**WBGene00003148 (HTH cro\/C1-type domain-containing protein), Caenorhabditis elegans [H21P03.1]**

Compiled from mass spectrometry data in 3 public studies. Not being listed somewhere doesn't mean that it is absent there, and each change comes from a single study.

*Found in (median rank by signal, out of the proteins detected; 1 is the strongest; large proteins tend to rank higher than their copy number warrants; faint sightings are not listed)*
- gravid adult	#990 of 3400 (1 study)

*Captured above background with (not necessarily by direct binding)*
- TEBP-2::GFP IP vs untagged N2 IP — anti-GFP immunoprecipitates from extracts of Caenorhabditis elegans embryos — 2.7x (n=4, technical repeats)
- mitoUFD pull-down vs mitoGFP control pull-down — GFP-Trap pull-downs from mitochondrial fractions of Caenorhabditis elegans day 1 adults — 2.5x (n=4)